# I79_017718, 3,2-trans-enoyl-CoA isomerase, mitochondrial in Cricetulus griseus

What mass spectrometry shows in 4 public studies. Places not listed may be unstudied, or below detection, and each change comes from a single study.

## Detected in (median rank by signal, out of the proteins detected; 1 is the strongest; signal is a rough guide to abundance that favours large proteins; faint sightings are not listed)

• CHO-K1GS cells	#1600 of 4700 (1 study)
• CHO-K1 cells	#2100 of 4400 (3 studies, 1200 to 2300)

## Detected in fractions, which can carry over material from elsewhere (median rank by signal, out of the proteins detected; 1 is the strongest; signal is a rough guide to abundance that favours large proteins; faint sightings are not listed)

• CHO cells, subcellular fractions pooled	#890 of 4600 (1 study)